**Proteins in enriched large extracellular vesicles from non-demented human prefrontal cortex after collagenase dissociation (rows 1–263 of 1053)**

Pooled frozen prefrontal cortex (Brodmann areas 8/9) from non-demented donors was digested with collagenase type 3 to release vesicles from the spaces between brain cells. Size-exclusion chromatography and ultracentrifugation separated them by size, and this fraction is enriched in vesicles larger than 150 nm, which include microvesicles shed from the plasma membrane.

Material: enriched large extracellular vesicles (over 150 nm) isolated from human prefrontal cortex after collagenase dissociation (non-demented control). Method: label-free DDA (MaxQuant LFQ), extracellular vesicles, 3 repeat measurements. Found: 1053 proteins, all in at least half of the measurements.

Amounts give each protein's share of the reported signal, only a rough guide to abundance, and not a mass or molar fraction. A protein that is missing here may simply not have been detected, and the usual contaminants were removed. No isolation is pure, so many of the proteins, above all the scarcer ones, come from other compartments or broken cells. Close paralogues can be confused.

  ATP1A2 Sodium/potassium-transporting ATPase subunit alpha-2 [P50993] — 66000 ppm
  ACTG1 Actin, cytoplasmic 2 [P63261] — 38000 ppm
  GNAO1 Guanine nucleotide-binding protein G(o) subunit alpha [P09471] — 31000 ppm
  ATP1A1 Sodium/potassium-transporting ATPase subunit alpha-1 [P05023] — 23000 ppm
  TUBA1B Tubulin alpha-1B chain [P68363] — 22000 ppm
  ATP1B1 Sodium/potassium-transporting ATPase subunit beta-1 [P05026] — 19000 ppm
  GAPDH Glyceraldehyde-3-phosphate dehydrogenase [P04406] — 17000 ppm
  DPYSL2 Dihydropyrimidinase-related protein 2 [Q16555] — 17000 ppm
  ATP1A3 Sodium/potassium-transporting ATPase subunit alpha-3 [P13637] — 16000 ppm
  PLP1 Myelin proteolipid protein [P60201] — 16000 ppm
  PKM Pyruvate kinase PKM [P14618] — 13000 ppm
  THY1 Thy-1 membrane glycoprotein [P04216] — 13000 ppm
  CLTC Clathrin heavy chain 1 [Q00610] — 10000 ppm
  NCAM1 Neural cell adhesion molecule 1 [P13591] — 9400 ppm
  TUBB2A/TUBB2B Tubulin beta-2A chain [Q13885] — 9300 ppm
  LDHB L-lactate dehydrogenase B chain [P07195] — 8800 ppm
  STXBP1 Syntaxin-binding protein 1 [P61764] — 8700 ppm
  GNB1 Guanine nucleotide-binding protein G(I)/G(S)/G(T) subunit beta-1 [P62873] — 8400 ppm
  SLC1A2 Excitatory amino acid transporter 2 [P43004] — 8300 ppm
  GPM6A Neuronal membrane glycoprotein M6-a [P51674] — 8300 ppm
  CNP 2',3'-cyclic-nucleotide 3'-phosphodiesterase [P09543] — 8000 ppm
  ALDOA Fructose-bisphosphate aldolase A [P04075] — 7800 ppm
  ANXA5 Annexin A5 [P08758] — 7700 ppm
  GNB2 Guanine nucleotide-binding protein G(I)/G(S)/G(T) subunit beta-2 [P62879] — 7500 ppm
  HSPA8 Heat shock cognate 71 kDa protein [P11142] — 7100 ppm
  ATP2B2 Plasma membrane calcium-transporting ATPase 2 [Q01814] — 6900 ppm
  YWHAE 14-3-3 protein epsilon [P62258] — 6700 ppm
  CNTN1 Contactin-1 [Q12860] — 6600 ppm
  SPTBN1 Spectrin beta chain, non-erythrocytic 1 [Q01082] — 6400 ppm
  MDH1 Malate dehydrogenase, cytoplasmic [P40925] — 6400 ppm
  GDI1 Rab GDP dissociation inhibitor alpha [P31150] — 6300 ppm
  ANXA2/ANXA2P2 Annexin A2 [P07355] — 6300 ppm
  CKB Creatine kinase B-type [P12277] — 6200 ppm
  VSNL1 Visinin-like protein 1 [P62760] — 6000 ppm
  ENO1 Alpha-enolase [P06733] — 5900 ppm
  YWHAZ 14-3-3 protein zeta/delta [P63104] — 5800 ppm
  SLC1A3 Excitatory amino acid transporter 1 [P43003] — 5800 ppm
  ANXA6 Annexin A6 [P08133] — 5500 ppm
  BASP1 Brain acid soluble protein 1 [P80723] — 5200 ppm
  SPTAN1 Spectrin alpha chain, non-erythrocytic 1 [Q13813] — 5200 ppm
  ATP6V1A V-type proton ATPase catalytic subunit A [P38606] — 5000 ppm
  HSP90AB1 Heat shock protein HSP 90-beta [P08238] — 5000 ppm
  ALDOC Fructose-bisphosphate aldolase C [P09972] — 4900 ppm
  PGK1 Phosphoglycerate kinase 1 [P00558] — 4800 ppm
  LDHA L-lactate dehydrogenase A chain [P00338] — 4700 ppm
  ATP2B1 Plasma membrane calcium-transporting ATPase 1 [P20020] — 4600 ppm
  SYP Synaptophysin [P08247] — 4500 ppm
  ATP1B2 Sodium/potassium-transporting ATPase subunit beta-2 [P14415] — 4200 ppm
  SYT1 Synaptotagmin-1 [P21579] — 4000 ppm
  GPI Glucose-6-phosphate isomerase [P06744] — 3800 ppm
  ATP6V1B2 V-type proton ATPase subunit B, brain isoform [P21281] — 3800 ppm
  GNAI2 Guanine nucleotide-binding protein G(i) subunit alpha-2 [P04899] — 3600 ppm
  GOT1 Aspartate aminotransferase, cytoplasmic [P17174] — 3300 ppm
  NPTN Neuroplastin [Q9Y639] — 3300 ppm
  TNR Tenascin-R [Q92752] — 3300 ppm
  TUBB4B Tubulin beta-4B chain [P68371] — 3200 ppm
  GLUD1/GLUD2 Glutamate dehydrogenase 1, mitochondrial [P00367] — 3000 ppm
  CD59 CD59 glycoprotein [P13987] — 2900 ppm
  ENO2 Gamma-enolase [P09104] — 2800 ppm
  RAC1/RAC2 Ras-related C3 botulinum toxin substrate 1 [P63000] — 2700 ppm
  SLC3A2 Amino acid transporter heavy chain SLC3A2 [P08195] — 2700 ppm
  ATP6V0A1 V-type proton ATPase 116 kDa subunit a 1 [Q93050] — 2700 ppm
  UCHL1 Ubiquitin carboxyl-terminal hydrolase isozyme L1 [P09936] — 2600 ppm
  STX1B Syntaxin-1B [P61266] — 2600 ppm
  SIRPA/SIRPB1 Tyrosine-protein phosphatase non-receptor type substrate 1 [P78324] — 2600 ppm
  TPI1 Triosephosphate isomerase [P60174] — 2500 ppm
  GNG2 Guanine nucleotide-binding protein G(I)/G(S)/G(O) subunit gamma-2 [P59768] — 2500 ppm
  HSP90AA1 Heat shock protein HSP 90-alpha [P07900] — 2400 ppm
  PRDX1 Peroxiredoxin-1 [Q06830] — 2400 ppm
  ACTC1/ACTA1/ACTA2/… Actin, alpha cardiac muscle 1 [P68032] — 2400 ppm
  CAMK2A Calcium/calmodulin-dependent protein kinase type II subunit alpha [Q9UQM7] — 2300 ppm
  ATP6V0D1 V-type proton ATPase subunit d 1 [P61421] — 2300 ppm
  ACO2 Aconitate hydratase, mitochondrial [Q99798] — 2200 ppm
  SNAP25 Synaptosomal-associated protein 25 [P60880] — 2200 ppm
  PGAM1 Phosphoglycerate mutase 1 [P18669] — 2200 ppm
  PRDX6 Peroxiredoxin-6 [P30041] — 2000 ppm
  ATP5F1B ATP synthase F(1) complex subunit beta, mitochondrial [P06576] — 2000 ppm
  ATP2B4 Plasma membrane calcium-transporting ATPase 4 [P23634] — 2000 ppm
  SLC4A4 Electrogenic sodium bicarbonate cotransporter 1 [Q9Y6R1] — 2000 ppm
  GLUL Glutamine synthetase [P15104] — 1900 ppm
  HK1 Hexokinase-1 [P19367] — 1900 ppm
  HSPA1B/HSPA1A Heat shock 70 kDa protein 1B [P0DMV9] — 1900 ppm
  PEBP1 Phosphatidylethanolamine-binding protein 1 [P30086] — 1800 ppm
  CALM3/CALM2/CALM1 Calmodulin-3 [P0DP25] — 1800 ppm
  NPEPPS Puromycin-sensitive aminopeptidase [P55786] — 1800 ppm
  ATP5F1A ATP synthase F(1) complex subunit alpha, mitochondrial [P25705] — 1800 ppm
  GOT2 Aspartate aminotransferase, mitochondrial [P00505] — 1700 ppm
  CD47 Leukocyte surface antigen CD47 [Q08722] — 1700 ppm
  GNG7 Guanine nucleotide-binding protein G(I)/G(S)/G(O) subunit gamma-7 [O60262] — 1700 ppm
  ARF1/ARF3 ADP-ribosylation factor 1 [P84077] — 1700 ppm
  DYNC1H1 Cytoplasmic dynein 1 heavy chain 1 [Q14204] — 1700 ppm
  NFASC Neurofascin [O94856] — 1700 ppm
  ALDH2 Aldehyde dehydrogenase, mitochondrial [P05091] — 1700 ppm
  UBA1 Ubiquitin-like modifier-activating enzyme 1 [P22314] — 1600 ppm
  ENPP6 Glycerophosphocholine cholinephosphodiesterase ENPP6 [Q6UWR7] — 1600 ppm
  SLC25A6 ADP/ATP translocase 3 [P12236] — 1600 ppm
  QDPR Dihydropteridine reductase [P09417] — 1600 ppm
  PRNP Major prion protein [P04156] — 1600 ppm
  DNM2 Dynamin-2 [P50570] — 1600 ppm
  MAP1B Microtubule-associated protein 1B [P46821] — 1500 ppm
  TKT Transketolase [P29401] — 1500 ppm
  YWHAG 14-3-3 protein gamma [P61981] — 1500 ppm
  IGHG1 Immunoglobulin heavy constant gamma 1 [P01857] — 1500 ppm
  GFAP Glial fibrillary acidic protein [P14136] — 1500 ppm
  PTPRZ1 Receptor-type tyrosine-protein phosphatase zeta [P23471] — 1500 ppm
  MYH9 Myosin-9 [P35579] — 1500 ppm
  GSN Gelsolin [P06396] — 1500 ppm
  CNDP2 Cytosolic non-specific dipeptidase [Q96KP4] — 1500 ppm
  STX1A Syntaxin-1A [Q16623] — 1400 ppm
  DNM1 Dynamin-1 [Q05193] — 1400 ppm
  BSG Basigin [P35613] — 1400 ppm
  NSF Vesicle-fusing ATPase [P46459] — 1400 ppm
  CACNA2D1 Voltage-dependent calcium channel subunit alpha-2/delta-1 [P54289] — 1400 ppm
  MDH2 Malate dehydrogenase, mitochondrial [P40926] — 1400 ppm
  PYGB Glycogen phosphorylase, brain form [P11216] — 1300 ppm
  PRDX2 Peroxiredoxin-2 [P32119] — 1300 ppm
  SLC2A1 Solute carrier family 2, facilitated glucose transporter member 1 [P11166] — 1300 ppm
  DPP6 A-type potassium channel modulatory protein DPP6 [P42658] — 1300 ppm
  BCAN Brevican core protein [Q96GW7] — 1300 ppm
  GDA Guanine deaminase [Q9Y2T3] — 1300 ppm
  CRMP1 Dihydropyrimidinase-related protein 1 [Q14194] — 1300 ppm
  GNAS Guanine nucleotide-binding protein G(s) subunit alpha isoforms short [P63092] — 1300 ppm
  MBP Myelin basic protein [P02686] — 1300 ppm
  LSAMP Limbic system-associated membrane protein [Q13449] — 1200 ppm
  PLEC Plectin [Q15149] — 1200 ppm
  GSTP1 Glutathione S-transferase P [P09211] — 1200 ppm
  EEF1A1P5/EEF1A1 Putative elongation factor 1-alpha-like 3 [Q5VTE0] — 1200 ppm
  ATP6V1C1 V-type proton ATPase subunit C 1 [P21283] — 1200 ppm
  SLC17A7 Vesicular glutamate transporter 1 [Q9P2U7] — 1200 ppm
  PSAT1 Phosphoserine aminotransferase [Q9Y617] — 1100 ppm
  VCAN Versican core protein [P13611] — 1100 ppm
  GNAI1 Guanine nucleotide-binding protein G(i) subunit alpha-1 [P63096] — 1100 ppm
  RAB1A Ras-related protein Rab-1A [P62820] — 1100 ppm
  ALDH7A1 Alpha-aminoadipic semialdehyde dehydrogenase [P49419] — 1100 ppm
  SV2A Synaptic vesicle glycoprotein 2A [Q7L0J3] — 1100 ppm
  CADM3 Cell adhesion molecule 3 [Q8N126] — 1100 ppm
  PPP3CA Protein phosphatase 3 catalytic subunit alpha [Q08209] — 1100 ppm
  CNTNAP1 Contactin-associated protein 1 [P78357] — 1100 ppm
  GNAQ Guanine nucleotide-binding protein G(q) subunit alpha [P50148] — 1100 ppm
  FTH1 Ferritin heavy chain [P02794] — 1100 ppm
  ANK1 Ankyrin-1 [P16157] — 1100 ppm
  GNG3 Guanine nucleotide-binding protein G(I)/G(S)/G(O) subunit gamma-3 [P63215] — 1100 ppm
  CANX Calnexin [P27824] — 1100 ppm
  NCAM2 Neural cell adhesion molecule 2 [O15394] — 1100 ppm
  CA2 Carbonic anhydrase 2 [P00918] — 1000 ppm
  SYN1 Synapsin-1 [P17600] — 1000 ppm
  TUBB4A Tubulin beta-4A chain [P04350] — 1000 ppm
  AP2B1 AP-2 complex subunit beta [P63010] — 1000 ppm
  ANXA1 Annexin A1 [P04083] — 1000 ppm
  CADM2 Cell adhesion molecule 2 [Q8N3J6] — 1000 ppm
  RHOA Transforming protein RhoA [P61586] — 1000 ppm
  YWHAB 14-3-3 protein beta/alpha [P31946] — 1000 ppm
  FSCN1 Fascin [Q16658] — 960 ppm
  FBXO2 F-box only protein 2 [Q9UK22] — 960 ppm
  YWHAQ 14-3-3 protein theta [P27348] — 940 ppm
  ATP2A2 Sarcoplasmic/endoplasmic reticulum calcium ATPase 2 [P16615] — 940 ppm
  RAB6B Ras-related protein Rab-6B [Q9NRW1] — 920 ppm
  HSP90B1 Endoplasmin [P14625] — 890 ppm
  PPIA Peptidyl-prolyl cis-trans isomerase A [P62937] — 880 ppm
  GDI2 Rab GDP dissociation inhibitor beta [P50395] — 880 ppm
  NTM Neurotrimin [Q9P121] — 880 ppm
  RAB7A Ras-related protein Rab-7a [P51149] — 880 ppm
  YWHAH 14-3-3 protein eta [Q04917] — 880 ppm
  MYH10 Myosin-10 [P35580] — 860 ppm
  ATP1B3 Sodium/potassium-transporting ATPase subunit beta-3 [P54709] — 860 ppm
  MSN Moesin [P26038] — 860 ppm
  MOG Myelin-oligodendrocyte glycoprotein [Q16653] — 840 ppm
  EPHX1 Epoxide hydrolase 1 [P07099] — 840 ppm
  PFKM ATP-dependent 6-phosphofructokinase, muscle type [P08237] — 810 ppm
  VAMP2/VAMP3 Vesicle-associated membrane protein 2 [P63027] — 810 ppm
  VCP Transitional endoplasmic reticulum ATPase [P55072] — 810 ppm
  FLOT2 Flotillin-2 [Q14254] — 810 ppm
  RAB2A Ras-related protein Rab-2A [P61019] — 810 ppm
  CBR1 Carbonyl reductase [NADPH] 1 [P16152] — 790 ppm
  RTN1 Reticulon-1 [Q16799] — 780 ppm
  DDAH1 N(G),N(G)-dimethylarginine dimethylaminohydrolase 1 [O94760] — 770 ppm
  CA4 Carbonic anhydrase 4 [P22748] — 770 ppm
  EPB41L3 Band 4.1-like protein 3 [Q9Y2J2] — 760 ppm
  CAND1 Cullin-associated NEDD8-dissociated protein 1 [Q86VP6] — 760 ppm
  ATP6V1H V-type proton ATPase subunit H [Q9UI12] — 760 ppm
  TUBB3 Tubulin beta-3 chain [Q13509] — 760 ppm
  NEGR1 Neuronal growth regulator 1 [Q7Z3B1] — 760 ppm
  GPM6B Neuronal membrane glycoprotein M6-b [Q13491] — 750 ppm
  SRI Sorcin [P30626] — 750 ppm
  TUBA4A Tubulin alpha-4A chain [P68366] — 740 ppm
  GAP43 Neuromodulin [P17677] — 730 ppm
  CDC42 Cell division control protein 42 homolog [P60953] — 730 ppm
  HSPA5 Endoplasmic reticulum chaperone BiP [P11021] — 730 ppm
  MAPK1 Mitogen-activated protein kinase 1 [P28482] — 730 ppm
  NCAN Neurocan core protein [O14594] — 720 ppm
  SYNGR1 Synaptogyrin-1 [O43759] — 720 ppm
  PGM1 Phosphoglucomutase-1 [P36871] — 720 ppm
  OPCML Opioid-binding protein/cell adhesion molecule [Q14982] — 720 ppm
  CD81 CD81 antigen [P60033] — 710 ppm
  HPCAL1 Hippocalcin-like protein 1 [P37235] — 710 ppm
  PLCB1 1-phosphatidylinositol 4,5-bisphosphate phosphodiesterase beta-1 [Q9NQ66] — 700 ppm
  DNAJC5 DnaJ homolog subfamily C member 5 [Q9H3Z4] — 700 ppm
  RAP1A Ras-related protein Rap-1A [P62834] — 700 ppm
  CD9 CD9 antigen [P21926] — 700 ppm
  VDAC2 Non-selective voltage-gated ion channel VDAC2 [P45880] — 690 ppm
  SLC1A4 Neutral amino acid transporter A [P43007] — 680 ppm
  AP2A1 AP-2 complex subunit alpha-1 [O95782] — 680 ppm
  NRCAM Neuronal cell adhesion molecule [Q92823] — 670 ppm
  GNG12 Guanine nucleotide-binding protein G(I)/G(S)/G(O) subunit gamma-12 [Q9UBI6] — 670 ppm
  CKMT1A Creatine kinase U-type, mitochondrial [P12532] — 670 ppm
  CRYM Ketimine reductase mu-crystallin [Q14894] — 660 ppm
  HSPA12A Heat shock 70 kDa protein 12A [O43301] — 660 ppm
  RAB11B/RAB11A Ras-related protein Rab-11B [Q15907] — 660 ppm
  HAPLN1 Hyaluronan and proteoglycan link protein 1 [P10915] — 650 ppm
  ANXA7 Annexin A7 [P20073] — 650 ppm
  LY6H Lymphocyte antigen 6H [O94772] — 650 ppm
  ATP6V1E1 V-type proton ATPase subunit E 1 [P36543] — 640 ppm
  RAB3A Ras-related protein Rab-3A [P20336] — 640 ppm
  ALDH9A1 4-trimethylaminobutyraldehyde dehydrogenase [P49189] — 640 ppm
  UQCRC2 Cytochrome b-c1 complex subunit 2, mitochondrial [P22695] — 640 ppm
  TALDO1 Transaldolase [P37837] — 630 ppm
  IDH2 Isocitrate dehydrogenase [NADP], mitochondrial [P48735] — 630 ppm
  HSPA4 Heat shock 70 kDa protein 4 [P34932] — 630 ppm
  SELENBP1 Methanethiol oxidase [Q13228] — 630 ppm
  EPB42 Protein 4.2 [P16452] — 620 ppm
  RTN3 Reticulon-3 [O95197] — 620 ppm
  TF Serotransferrin [P02787] — 610 ppm
  PSAP Prosaposin [P07602] — 610 ppm
  AQP4 Aquaporin-4 [P55087] — 600 ppm
  SEPTIN7 Septin-7 [Q16181] — 600 ppm
  PPP2R1A Serine/threonine-protein phosphatase 2A 65 kDa regulatory subunit A alpha isoform [P30153] — 600 ppm
  LRP1 Prolow-density lipoprotein receptor-related protein 1 [Q07954] — 600 ppm
  GSTM2 Glutathione S-transferase Mu 2 [P28161] — 600 ppm
  SCRN1 Secernin-1 [Q12765] — 600 ppm
  IGSF8 Immunoglobulin superfamily member 8 [Q969P0] — 600 ppm
  ATP2B3 Plasma membrane calcium-transporting ATPase 3 [Q16720] — 600 ppm
  PGD 6-phosphogluconate dehydrogenase, decarboxylating [P52209] — 590 ppm
  DPYSL3 Dihydropyrimidinase-related protein 3 [Q14195] — 580 ppm
  MARCKS Myristoylated alanine-rich C-kinase substrate [P29966] — 580 ppm
  ACTN1 Alpha-actinin-1 [P12814] — 570 ppm
  GSTM3 Glutathione S-transferase Mu 3 [P21266] — 570 ppm
  CD200 OX-2 membrane glycoprotein [P41217] — 570 ppm
  ATP6V1D V-type proton ATPase subunit D [Q9Y5K8] — 570 ppm
  CYB5R3 NADH-cytochrome b5 reductase 3 [P00387] — 560 ppm
  WDR1 WD repeat-containing protein 1 [O75083] — 560 ppm
  SV2B Synaptic vesicle glycoprotein 2B [Q7L1I2] — 560 ppm
  AHCY Adenosylhomocysteinase [P23526] — 560 ppm
  CALR Calreticulin [P27797] — 550 ppm
  STOM Stomatin [P27105] — 550 ppm
  NCDN Neurochondrin [Q9UBB6] — 550 ppm
  CFL1 Cofilin-1 [P23528] — 550 ppm
  SLC8A2 Sodium/calcium exchanger 2 [Q9UPR5] — 540 ppm
  SLC25A3 Solute carrier family 25 member 3 [Q00325] — 540 ppm
  HPRT1 Hypoxanthine-guanine phosphoribosyltransferase [P00492] — 540 ppm
  HBD Hemoglobin subunit delta [P02042] — 540 ppm
  ANXA4 Annexin A4 [P09525] — 540 ppm
  NAPB Beta-soluble NSF attachment protein [Q9H115] — 540 ppm
  NDRG2 Protein NDRG2 [Q9UN36] — 530 ppm
  HLA-A HLA class I histocompatibility antigen, A alpha chain [P04439] — 530 ppm
  MAOB Amine oxidase [flavin-containing] B [P27338] — 530 ppm
  COX4I1 Cytochrome c oxidase subunit 4 isoform 1, mitochondrial [P13073] — 530 ppm
  SLC6A1 Sodium- and chloride-dependent GABA transporter 1 [P30531] — 520 ppm
  UQCRC1 Cytochrome b-c1 complex subunit 1, mitochondrial [P31930] — 520 ppm
  ALDH1A1 Aldehyde dehydrogenase 1A1 [P00352] — 520 ppm
  CTSD Cathepsin D [P07339] — 520 ppm
  PFKP ATP-dependent 6-phosphofructokinase, platelet type [Q01813] — 520 ppm
  VDAC1 Non-selective voltage-gated ion channel VDAC1 [P21796] — 510 ppm
  TUBB Tubulin beta chain [P07437] — 510 ppm

Na+/K+-ATPase subunits lead the list, together with glycolytic enzymes, G-protein subunits and markers of both neurons and glia, such as PLP1, CNP and the glutamate transporters SLC1A2 and SLC1A3. The three replicates are technical repeats of one pooled sample from four donors.